## Cricetulus griseus I79_026038 (26S proteasome non-ATPase regulatory subunit 3)

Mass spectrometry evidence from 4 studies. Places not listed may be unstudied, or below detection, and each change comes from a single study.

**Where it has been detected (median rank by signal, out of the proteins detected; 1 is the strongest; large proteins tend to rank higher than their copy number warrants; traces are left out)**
• CHO-K1 cells [no. 700 of 4400 (3 studies, 470 to 700)]
• CHO-K1GS cells [no. 1200 of 4700 (1 study)]

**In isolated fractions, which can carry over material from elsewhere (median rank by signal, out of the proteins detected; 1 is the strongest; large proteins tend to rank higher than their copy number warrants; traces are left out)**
• CHO cells, subcellular fractions pooled [no. 950 of 4600 (1 study)]